# I79_003765, Protein disulfide-isomerase A3, Cricetulus griseus [G3H0U6]

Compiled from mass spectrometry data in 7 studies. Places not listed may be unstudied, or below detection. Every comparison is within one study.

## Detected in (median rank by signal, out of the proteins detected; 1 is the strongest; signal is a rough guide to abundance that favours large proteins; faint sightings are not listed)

CHO-K1GS cells; #2 of 4700 (1 study)
CHO-K1 cells; #140 of 3000 (5 studies, 3 to 470)

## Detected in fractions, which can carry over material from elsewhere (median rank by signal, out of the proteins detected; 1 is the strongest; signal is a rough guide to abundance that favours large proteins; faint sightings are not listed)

CHO cells, subcellular fractions pooled; #10 of 4600 (1 study)
CHO cells, culture medium; #45 of 1400 (1 study)

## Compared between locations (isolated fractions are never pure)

small extracellular vesicles vs microvesicles, late death phase [Cricetulus griseus CHO-K1 cells]: quantified only in EV late death (n=2)